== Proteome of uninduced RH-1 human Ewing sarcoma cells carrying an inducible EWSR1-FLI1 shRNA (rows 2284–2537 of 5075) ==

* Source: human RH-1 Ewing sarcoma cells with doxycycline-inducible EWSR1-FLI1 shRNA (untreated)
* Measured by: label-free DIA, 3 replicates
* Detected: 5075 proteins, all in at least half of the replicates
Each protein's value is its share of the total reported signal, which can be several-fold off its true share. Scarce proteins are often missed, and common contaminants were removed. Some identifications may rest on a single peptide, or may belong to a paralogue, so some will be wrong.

2284. GPAM, Glycerol-3-phosphate acyltransferase 1, mitochondrial [Q9HCL2]; 42 ppm
2285. NIBAN2, Protein Niban 2 [Q96TA1]; 42 ppm
2286. IWS1, Protein IWS1 homolog [Q96ST2]; 42 ppm
2287. LSM4, U6 snRNA-associated Sm-like protein LSm4 [Q9Y4Z0]; 41 ppm
2288. CHD5, Chromodomain-helicase-DNA-binding protein 5 [Q8TDI0]; 41 ppm
2289. KIFC1, Kinesin-like protein KIFC1 [Q9BW19]; 41 ppm
2290. PNO1, RNA-binding protein PNO1 [Q9NRX1]; 41 ppm
2291. CDC40, Pre-mRNA-processing factor 17 [O60508]; 41 ppm
2292. NOP16, Nucleolar protein 16 [Q9Y3C1]; 41 ppm
2293. RUFY1, RUN and FYVE domain-containing protein 1 [Q96T51]; 41 ppm
2294. KMT2C, Histone-lysine N-methyltransferase 2C [Q8NEZ4]; 41 ppm
2295. SARDH, Sarcosine dehydrogenase, mitochondrial [Q9UL12]; 41 ppm
2296. ALCAM, CD166 antigen [Q13740]; 41 ppm
2297. AASS, Alpha-aminoadipic semialdehyde synthase, mitochondrial [Q9UDR5]; 41 ppm
2298. MAP2K6, Dual specificity mitogen-activated protein kinase kinase 6 [P52564]; 41 ppm
2299. WDR33, pre-mRNA 3' end processing protein WDR33 [Q9C0J8]; 41 ppm
2300. BTAF1, TATA-binding protein-associated factor 172 [O14981]; 41 ppm
2301. UTP15, U3 small nucleolar RNA-associated protein 15 homolog [Q8TED0]; 41 ppm
2302. NF1, Neurofibromin [P21359]; 41 ppm
2303. HIBADH, 3-hydroxyisobutyrate dehydrogenase, mitochondrial [P31937]; 41 ppm
2304. ADISSP, Adipose-secreted signaling protein [Q9GZN8]; 41 ppm
2305. PRKRA, Interferon-inducible double-stranded RNA-dependent protein kinase activator A [O75569]; 41 ppm
2306. ICAM1, Intercellular adhesion molecule 1 [P05362]; 41 ppm
2307. COPS7A, COP9 signalosome complex subunit 7a [Q9UBW8]; 41 ppm
2308. DNAH5, Dynein axonemal heavy chain 5 [Q8TE73]; 41 ppm
2309. DCAF1, DDB1- and CUL4-associated factor 1 [Q9Y4B6]; 41 ppm
2310. MYO9B, Unconventional myosin-IXb [Q13459]; 41 ppm
2311. ARPC5L, Actin-related protein 2/3 complex subunit 5-like protein [Q9BPX5]; 41 ppm
2312. CEBPB, CCAAT/enhancer-binding protein beta [P17676]; 41 ppm
2313. BRD4, Bromodomain-containing protein 4 [O60885]; 41 ppm
2314. MRPS35, Small ribosomal subunit protein mS35 [P82673]; 41 ppm
2315. PRIM1, DNA primase small subunit [P49642]; 41 ppm
2316. VPS4A, Vacuolar protein sorting-associated protein 4A [Q9UN37]; 41 ppm
2317. CAB39, Calcium-binding protein 39 [Q9Y376]; 41 ppm
2318. PPRC1, Peroxisome proliferator-activated receptor gamma coactivator-related protein 1 [Q5VV67]; 41 ppm
2319. JUP, Junction plakoglobin [P14923]; 41 ppm
2320. LAMA1, Laminin subunit alpha-1 [P25391]; 41 ppm
2321. PPP4R2, Serine/threonine-protein phosphatase 4 regulatory subunit 2 [Q9NY27]; 41 ppm
2322. PRKACA, cAMP-dependent protein kinase catalytic subunit alpha [P17612]; 41 ppm
2323. ACTR10, Actin-related protein 10 [Q9NZ32]; 41 ppm
2324. ARRB1, Beta-arrestin-1 [P49407]; 40 ppm
2325. ASMTL, Probable bifunctional dTTP/UTP pyrophosphatase/methyltransferase protein [O95671]; 40 ppm
2326. ERH, Enhancer of rudimentary homolog [P84090]; 40 ppm
2327. AHCYL1, S-adenosylhomocysteine hydrolase-like protein 1 [O43865]; 40 ppm
2328. LYPLA2, Acyl-protein thioesterase 2 [O95372]; 40 ppm
2329. MTCH1, Mitochondrial carrier homolog 1 [Q9NZJ7]; 40 ppm
2330. MRPL14, Large ribosomal subunit protein uL14m [Q6P1L8]; 40 ppm
2331. SCAMP2, Secretory carrier-associated membrane protein 2 [O15127]; 40 ppm
2332. GNPDA1, Glucosamine-6-phosphate deaminase 1 [P46926]; 40 ppm
2333. CCDC6, Coiled-coil domain-containing protein 6 [Q16204]; 40 ppm
2334. ATL3, Atlastin-3 [Q6DD88]; 40 ppm
2335. ANKRD11, Ankyrin repeat domain-containing protein 11 [Q6UB99]; 40 ppm
2336. RIOK2, Serine/threonine-protein kinase RIO2 [Q9BVS4]; 40 ppm
2337. CARS1, Cysteine--tRNA ligase, cytoplasmic [P49589]; 40 ppm
2338. GTF2B, Transcription initiation factor IIB [Q00403]; 40 ppm
2339. GNAO1, Guanine nucleotide-binding protein G(o) subunit alpha [P09471]; 40 ppm
2340. PGRMC2, Membrane-associated progesterone receptor component 2 [O15173]; 40 ppm
2341. CLNS1A, Methylosome subunit pICln [P54105]; 40 ppm
2342. ARMC10, Armadillo repeat-containing protein 10 [Q8N2F6]; 40 ppm
2343. GPD2, Glycerol-3-phosphate dehydrogenase, mitochondrial [P43304]; 40 ppm
2344. AFG2B, ATPase family gene 2 protein homolog B [Q9BVQ7]; 40 ppm
2345. FDXR, NADPH:adrenodoxin oxidoreductase, mitochondrial [P22570]; 40 ppm
2346. PRRC1, Protein PRRC1 [Q96M27]; 40 ppm
2347. LYPLA1, Acyl-protein thioesterase 1 [O75608]; 40 ppm
2348. DRAP1, Dr1-associated corepressor [Q14919]; 40 ppm
2349. ME1, NADP-dependent malic enzyme [P48163]; 40 ppm
2350. WDFY1, WD repeat and FYVE domain-containing protein 1 [Q8IWB7]; 40 ppm
2351. TFCP2, Alpha-globin transcription factor CP2 [Q12800]; 40 ppm
2352. PYM1, Partner of Y14 and mago [Q9BRP8]; 40 ppm
2353. RTCA, RNA 3'-terminal phosphate cyclase [O00442]; 40 ppm
2354. SEC11A, Signal peptidase complex catalytic subunit SEC11A [P67812]; 40 ppm
2355. ZC3H18, Zinc finger CCCH domain-containing protein 18 [Q86VM9]; 40 ppm
2356. NOP53, Ribosome biogenesis protein NOP53 [Q9NZM5]; 39 ppm
2357. ARAF, Serine/threonine-protein kinase A-Raf [P10398]; 39 ppm
2358. JMJD6, Bifunctional arginine demethylase and lysyl-hydroxylase JMJD6 [Q6NYC1]; 39 ppm
2359. TLE3, Transducin-like enhancer protein 3 [Q04726]; 39 ppm
2360. RBM4, RNA-binding protein 4 [Q9BWF3]; 39 ppm
2361. HMGA1, High mobility group protein HMG-I/HMG-Y [P17096]; 39 ppm
2362. LEMD2, LEM domain-containing protein 2 [Q8NC56]; 39 ppm
2363. GGH, Gamma-glutamyl hydrolase [Q92820]; 39 ppm
2364. ARPC1B, Actin-related protein 2/3 complex subunit 1B [O15143]; 39 ppm
2365. GTF3C5, General transcription factor 3C polypeptide 5 [Q9Y5Q8]; 39 ppm
2366. CEP192, Centrosomal protein of 192 kDa [Q8TEP8]; 39 ppm
2367. LRRC41, Leucine-rich repeat-containing protein 41 [Q15345]; 39 ppm
2368. DCAF13, DDB1- and CUL4-associated factor 13 [Q9NV06]; 39 ppm
2369. PCYT1A, Choline-phosphate cytidylyltransferase A [P49585]; 39 ppm
2370. ADCK2, Uncharacterized aarF domain-containing protein kinase 2 [Q7Z695]; 39 ppm
2371. SRBD1, S1 RNA-binding domain-containing protein 1 [Q8N5C6]; 39 ppm
2372. WDHD1, WD repeat and HMG-box DNA-binding protein 1 [O75717]; 39 ppm
2373. MED23, Mediator of RNA polymerase II transcription subunit 23 [Q9ULK4]; 39 ppm
2374. PLS1, Plastin-1 [Q14651]; 39 ppm
2375. ARMCX3, Armadillo repeat-containing X-linked protein 3 [Q9UH62]; 39 ppm
2376. PHKA2, Phosphorylase b kinase regulatory subunit alpha, liver isoform [P46019]; 39 ppm
2377. NUP37, Nucleoporin Nup37 [Q8NFH4]; 39 ppm
2378. CEP350, Centrosome-associated protein 350 [Q5VT06]; 39 ppm
2379. FAM120B, Constitutive coactivator of peroxisome proliferator-activated receptor gamma [Q96EK7]; 39 ppm
2380. SUN1, SUN domain-containing protein 1 [O94901]; 39 ppm
2381. NDUFV2, NADH dehydrogenase [ubiquinone] flavoprotein 2, mitochondrial [P19404]; 39 ppm
2382. OSBPL8, Oxysterol-binding protein-related protein 8 [Q9BZF1]; 39 ppm
2383. TRIM26, Tripartite motif-containing protein 26 [Q12899]; 39 ppm
2384. GCLC, Glutamate--cysteine ligase catalytic subunit [P48506]; 39 ppm
2385. PIK3C2A, Phosphatidylinositol 4-phosphate 3-kinase C2 domain-containing subunit alpha [O00443]; 39 ppm
2386. MRPL10, Large ribosomal subunit protein uL10m [Q7Z7H8]; 39 ppm
2387. RAB3GAP2, Rab3 GTPase-activating protein non-catalytic subunit [Q9H2M9]; 39 ppm
2388. HELLS, Lymphoid-specific helicase [Q9NRZ9]; 39 ppm
2389. UQCRB, Cytochrome b-c1 complex subunit 7 [P14927]; 39 ppm
2390. USP48, Ubiquitin carboxyl-terminal hydrolase 48 [Q86UV5]; 38 ppm
2391. BID, BH3-interacting domain death agonist [P55957]; 38 ppm
2392. GORASP2, Golgi reassembly-stacking protein 2 [Q9H8Y8]; 38 ppm
2393. INF2, Inverted formin-2 [Q27J81]; 38 ppm
2394. TMEM43, Transmembrane protein 43 [Q9BTV4]; 38 ppm
2395. WDR45, WD repeat domain phosphoinositide-interacting protein 4 [Q9Y484]; 38 ppm
2396. NCAPD3, Condensin-2 complex subunit D3 [P42695]; 38 ppm
2397. GABPA, GA-binding protein alpha chain [Q06546]; 38 ppm
2398. RLIG1, RNA ligase 1 [Q8N999]; 38 ppm
2399. CYP51A1, Lanosterol 14-alpha demethylase [Q16850]; 38 ppm
2400. ITSN1, Intersectin-1 [Q15811]; 38 ppm
2401. PPP4R1, Serine/threonine-protein phosphatase 4 regulatory subunit 1 [Q8TF05]; 38 ppm
2402. SLC16A1, Monocarboxylate transporter 1 [P53985]; 38 ppm
2403. ARL1, ADP-ribosylation factor-like protein 1 [P40616]; 38 ppm
2404. DCAF7, DDB1- and CUL4-associated factor 7 [P61962]; 38 ppm
2405. RBM15, RNA-binding protein 15 [Q96T37]; 38 ppm
2406. PANK4, 4'-phosphopantetheine phosphatase [Q9NVE7]; 38 ppm
2407. PCNT, Pericentrin [O95613]; 38 ppm
2408. EXOC6B, Exocyst complex component 6B [Q9Y2D4]; 38 ppm
2409. SPAG5, Sperm-associated antigen 5 [Q96R06]; 38 ppm
2410. VPS52, Vacuolar protein sorting-associated protein 52 homolog [Q8N1B4]; 38 ppm
2411. WDR75, WD repeat-containing protein 75 [Q8IWA0]; 38 ppm
2412. SPCS3, Signal peptidase complex subunit 3 [P61009]; 38 ppm
2413. RBBP6, E3 ubiquitin-protein ligase RBBP6 [Q7Z6E9]; 38 ppm
2414. NMD3, 60S ribosomal export protein NMD3 [Q96D46]; 37 ppm
2415. RHOT2, Mitochondrial Rho GTPase 2 [Q8IXI1]; 37 ppm
2416. BOLA2, BolA-like protein 2 [Q9H3K6]; 37 ppm
2417. MORF4L2, Mortality factor 4-like protein 2 [Q15014]; 37 ppm
2418. MAK16, Protein MAK16 homolog [Q9BXY0]; 37 ppm
2419. CPSF7, Cleavage and polyadenylation specificity factor subunit 7 [Q8N684]; 37 ppm
2420. CUL4A, Cullin-4A [Q13619]; 37 ppm
2421. THOC6, THO complex subunit 6 [Q86W42]; 37 ppm
2422. GNG5, Guanine nucleotide-binding protein G(I)/G(S)/G(O) subunit gamma-5 [P63218]; 37 ppm
2423. POLD3, DNA polymerase delta subunit 3 [Q15054]; 37 ppm
2424. PRC1, Protein regulator of cytokinesis 1 [O43663]; 37 ppm
2425. APOO, MICOS complex subunit MIC26 [Q9BUR5]; 37 ppm
2426. PIP4K2C, Phosphatidylinositol 5-phosphate 4-kinase type-2 gamma [Q8TBX8]; 37 ppm
2427. EXD2, Exonuclease 3'-5' domain-containing protein 2 [Q9NVH0]; 37 ppm
2428. SCARB2, Lysosome membrane protein 2 [Q14108]; 37 ppm
2429. NOL10, Nucleolar protein 10 [Q9BSC4]; 37 ppm
2430. FMR1, Fragile X messenger ribonucleoprotein 1 [Q06787]; 37 ppm
2431. JAK1, Tyrosine-protein kinase JAK1 [P23458]; 37 ppm
2432. IDI1, Isopentenyl-diphosphate Delta-isomerase 1 [Q13907]; 37 ppm
2433. CC2D1A, Coiled-coil and C2 domain-containing protein 1A [Q6P1N0]; 37 ppm
2434. GRK2, Beta-adrenergic receptor kinase 1 [P25098]; 37 ppm
2435. ORC2, Origin recognition complex subunit 2 [Q13416]; 37 ppm
2436. UBA3, NEDD8-activating enzyme E1 catalytic subunit [Q8TBC4]; 37 ppm
2437. LAMC1, Laminin subunit gamma-1 [P11047]; 37 ppm
2438. MOB4, MOB-like protein phocein [Q9Y3A3]; 36 ppm
2439. SYAP1, Synapse-associated protein 1 [Q96A49]; 36 ppm
2440. ATP2B1, Plasma membrane calcium-transporting ATPase 1 [P20020]; 36 ppm
2441. CC2D1B, Coiled-coil and C2 domain-containing protein 1B [Q5T0F9]; 36 ppm
2442. SEC24D, Protein transport protein Sec24D [O94855]; 36 ppm
2443. SLX9, Ribosome biogenesis protein SLX9 homolog [Q9NSI2]; 36 ppm
2444. RTN1, Reticulon-1 [Q16799]; 36 ppm
2445. RAB5B, Ras-related protein Rab-5B [P61020]; 36 ppm
2446. FXN, Frataxin, mitochondrial [Q16595]; 36 ppm
2447. TMEM97, Sigma intracellular receptor 2 [Q5BJF2]; 36 ppm
2448. ERGIC1, Endoplasmic reticulum-Golgi intermediate compartment protein 1 [Q969X5]; 36 ppm
2449. PPFIBP1, Liprin-beta-1 [Q86W92]; 36 ppm
2450. HMGN5, High mobility group nucleosome-binding domain-containing protein 5 [P82970]; 36 ppm
2451. PDCD10, Programmed cell death protein 10 [Q9BUL8]; 36 ppm
2452. FIP1L1, Pre-mRNA 3'-end-processing factor FIP1 [Q6UN15]; 36 ppm
2453. DPF2, Zinc finger protein ubi-d4 [Q92785]; 36 ppm
2454. NT5C2, Cytosolic purine 5'-nucleotidase [P49902]; 36 ppm
2455. PPP4R3A, Serine/threonine-protein phosphatase 4 regulatory subunit 3A [Q6IN85]; 36 ppm
2456. SEPTIN11, Septin-11 [Q9NVA2]; 36 ppm
2457. ANO6, Anoctamin-6 [Q4KMQ2]; 36 ppm
2458. DRG2, Developmentally-regulated GTP-binding protein 2 [P55039]; 36 ppm
2459. PRPSAP1, Phosphoribosyl pyrophosphate synthase-associated protein 1 [Q14558]; 36 ppm
2460. CHCHD1, Small ribosomal subunit protein mS37 [Q96BP2]; 36 ppm
2461. SLC38A2, Sodium-coupled neutral amino acid symporter 2 [Q96QD8]; 36 ppm
2462. ERC1, ELKS/Rab6-interacting/CAST family member 1 [Q8IUD2]; 36 ppm
2463. RBM34, RNA-binding protein 34 [P42696]; 36 ppm
2464. DDX52, Probable ATP-dependent RNA helicase DDX52 [Q9Y2R4]; 36 ppm
2465. PFDN4, Prefoldin subunit 4 [Q9NQP4]; 36 ppm
2466. DOCK7, Dedicator of cytokinesis protein 7 [Q96N67]; 36 ppm
2467. IST1, IST1 homolog [P53990]; 36 ppm
2468. VPS25, Vacuolar protein-sorting-associated protein 25 [Q9BRG1]; 36 ppm
2469. LNPK, Endoplasmic reticulum junction formation protein lunapark [Q9C0E8]; 36 ppm
2470. SLTM, SAFB-like transcription modulator [Q9NWH9]; 36 ppm
2471. SCAF11, Protein SCAF11 [Q99590]; 36 ppm
2472. PUS1, Pseudouridylate synthase 1 homolog [Q9Y606]; 36 ppm
2473. ATG4B, Cysteine protease ATG4B [Q9Y4P1]; 35 ppm
2474. IVD, Isovaleryl-CoA dehydrogenase, mitochondrial [P26440]; 35 ppm
2475. CIAO1, Probable cytosolic iron-sulfur protein assembly protein CIAO1 [O76071]; 35 ppm
2476. FAM120A, Constitutive coactivator of PPAR-gamma-like protein 1 [Q9NZB2]; 35 ppm
2477. VAMP3, Vesicle-associated membrane protein 3 [Q15836]; 35 ppm
2478. FBN1, Fibrillin-1 [P35555]; 35 ppm
2479. RBM27, RNA-binding protein 27 [Q9P2N5]; 35 ppm
2480. JPT1, Jupiter microtubule associated homolog 1 [Q9UK76]; 35 ppm
2481. TFAM, Transcription factor A, mitochondrial [Q00059]; 35 ppm
2482. PCCA, Propionyl-CoA carboxylase alpha chain, mitochondrial [P05165]; 35 ppm
2483. MTR, Methionine synthase [Q99707]; 35 ppm
2484. GNA11, Guanine nucleotide-binding protein subunit alpha-11 [P29992]; 35 ppm
2485. STAMBP, STAM-binding protein [O95630]; 35 ppm
2486. AIDA, Axin interactor, dorsalization-associated protein [Q96BJ3]; 35 ppm
2487. EIF2B2, Translation initiation factor eIF2B subunit beta [P49770]; 35 ppm
2488. NDUFB6, NADH dehydrogenase [ubiquinone] 1 beta subcomplex subunit 6 [O95139]; 35 ppm
2489. FAM162A, Protein FAM162A [Q96A26]; 35 ppm
2490. RBM22, Pre-mRNA-splicing factor RBM22 [Q9NW64]; 35 ppm
2491. KRI1, Protein KRI1 homolog [Q8N9T8]; 35 ppm
2492. FNDC3A, Fibronectin type-III domain-containing protein 3A [Q9Y2H6]; 35 ppm
2493. ENAH, Protein enabled homolog [Q8N8S7]; 35 ppm
2494. ECSIT, Evolutionarily conserved signaling intermediate in Toll pathway, mitochondrial [Q9BQ95]; 35 ppm
2495. TXLNG, Gamma-taxilin [Q9NUQ3]; 35 ppm
2496. STXBP2, Syntaxin-binding protein 2 [Q15833]; 35 ppm
2497. COIL, Coilin [P38432]; 35 ppm
2498. ADPRS, ADP-ribosylhydrolase ARH3 [Q9NX46]; 35 ppm
2499. PITPNM1, Membrane-associated phosphatidylinositol transfer protein 1 [O00562]; 35 ppm
2500. INTS7, Integrator complex subunit 7 [Q9NVH2]; 35 ppm
2501. RAB11A, Ras-related protein Rab-11A [P62491]; 35 ppm
2502. SH3GLB1, Endophilin-B1 [Q9Y371]; 34 ppm
2503. PITHD1, PITH domain-containing protein 1 [Q9GZP4]; 34 ppm
2504. AKAP8L, A-kinase anchor protein 8-like [Q9ULX6]; 34 ppm
2505. SWAP70, Switch-associated protein 70 [Q9UH65]; 34 ppm
2506. ZNF622, Cytoplasmic 60S subunit biogenesis factor ZNF622 [Q969S3]; 34 ppm
2507. TMEM126A, Transmembrane protein 126A [Q9H061]; 34 ppm
2508. VIL1, Villin-1 [P09327]; 34 ppm
2509. MAN2A1, Alpha-mannosidase 2 [Q16706]; 34 ppm
2510. PPIH, Peptidyl-prolyl cis-trans isomerase H [O43447]; 34 ppm
2511. RER1, Protein RER1 [O15258]; 34 ppm
2512. ELOB, Elongin-B [Q15370]; 34 ppm
2513. KDM3B, Lysine-specific demethylase 3B [Q7LBC6]; 34 ppm
2514. COG7, Conserved oligomeric Golgi complex subunit 7 [P83436]; 34 ppm
2515. MRPL49, Large ribosomal subunit protein mL49 [Q13405]; 34 ppm
2516. FOXK1, Forkhead box protein K1 [P85037]; 34 ppm
2517. NPAT, Protein NPAT [Q14207]; 34 ppm
2518. FLAD1, FAD synthase [Q8NFF5]; 34 ppm
2519. CASP7, Caspase-7 [P55210]; 34 ppm
2520. PRCP, Lysosomal Pro-X carboxypeptidase [P42785]; 34 ppm
2521. AATF, Protein AATF [Q9NY61]; 34 ppm
2522. ITGAV, Integrin alpha-V [P06756]; 34 ppm
2523. CTR9, RNA polymerase-associated protein CTR9 homolog [Q6PD62]; 34 ppm
2524. ASPSCR1, Tether containing UBX domain for GLUT4 [Q9BZE9]; 34 ppm
2525. EXOSC7, Exosome complex component RRP42 [Q15024]; 34 ppm
2526. NUCB1, Nucleobindin-1 [Q02818]; 34 ppm
2527. IRS2, Insulin receptor substrate 2 [Q9Y4H2]; 34 ppm
2528. UTP6, U3 small nucleolar RNA-associated protein 6 homolog [Q9NYH9]; 34 ppm
2529. SMAD4, Mothers against decapentaplegic homolog 4 [Q13485]; 34 ppm
2530. RPL37, Large ribosomal subunit protein eL37 [P61927]; 34 ppm
2531. MYL6, Myosin light polypeptide 6 [P60660]; 34 ppm
2532. COPS7B, COP9 signalosome complex subunit 7b [Q9H9Q2]; 34 ppm
2533. SMYD5, Protein-lysine N-trimethyltransferase SMYD5 [Q6GMV2]; 34 ppm
2534. COX7A2, Cytochrome c oxidase subunit 7A2, mitochondrial [P14406]; 34 ppm
2535. TSG101, Tumor susceptibility gene 101 protein [Q99816]; 34 ppm
2536. CNPY2, Protein canopy homolog 2 [Q9Y2B0]; 34 ppm
2537. WDR48, WD repeat-containing protein 48 [Q8TAF3]; 34 ppm